## ygfB, UPF0149 protein YgfB, Escherichia coli

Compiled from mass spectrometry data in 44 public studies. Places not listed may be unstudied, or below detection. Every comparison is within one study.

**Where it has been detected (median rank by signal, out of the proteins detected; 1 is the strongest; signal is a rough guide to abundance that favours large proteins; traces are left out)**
  biofilm | rank 550 of 2100 (2 studies, 460 to 640)
  cultured cells | rank 760 of 1900 (37 studies, middle half 620 to 1100)
  adhered cells | rank 600 of 1000 (1 study)
  cultured cells (Escherichia coli with Eggerthella lenta) | rank 770 of 1300 (1 study)
  cultured cells (Escherichia coli with Escherichia phage hildybeyeler) | rank 1200 of 2400 (1 study)
  cultured cells (Escherichia coli with Escherichia virus T7) | rank 1500 of 2700 (1 study)

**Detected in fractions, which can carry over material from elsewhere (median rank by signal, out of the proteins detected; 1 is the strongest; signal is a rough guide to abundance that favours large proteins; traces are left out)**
  cultured cells, soluble fraction | rank 600 of 2100 (1 study)

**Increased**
  Escherichia coli K-12 cells growing in LB | 90 min outgrowth vs stationary phase (0 min) | 2.2x (n=2)

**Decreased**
  Escherichia coli W3110 Δrha cells carrying a rhamnose-inducible expression vector, grown in LB | periplasmic hGH production (PhoA signal peptide) vs empty vector | 2.1x (n=3)
  engineered formatotrophic Escherichia coli K4 strains carrying the mevalonate pathway plasmid | evolved K4Me1 vs K4e parental strain, during mevalonate production | 1.6x (n=4)
  engineered formatotrophic Escherichia coli K4 strains carrying the mevalonate pathway plasmid | evolved K4Me2 vs K4e parental strain, during mevalonate production | 2.2x (n=4)

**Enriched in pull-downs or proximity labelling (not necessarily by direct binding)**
  soluble lysate of Escherichia coli on Ni-NTA columns | Resc4 pull-down vs column without bait | 11x (n=2)